## MXAN_7389 Uncharacterized protein, Myxococcus xanthus

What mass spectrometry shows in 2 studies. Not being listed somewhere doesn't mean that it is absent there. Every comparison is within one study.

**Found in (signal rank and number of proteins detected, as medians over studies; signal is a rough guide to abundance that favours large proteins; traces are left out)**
cultured cells: rank 1900 of 4500 (2 studies, 1700 to 2100)

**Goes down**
exponentially growing suspension cultures of Myxococcus xanthus DK1622 in CTT medium; ddiA deletion vs wild type: 3.7× (n=4)
exponentially growing suspension cultures of Myxococcus xanthus DK1622 in CTT medium; ddiA deletion vs wild type, both treated with mitomycin C for 5 h: 2.3× (n=4)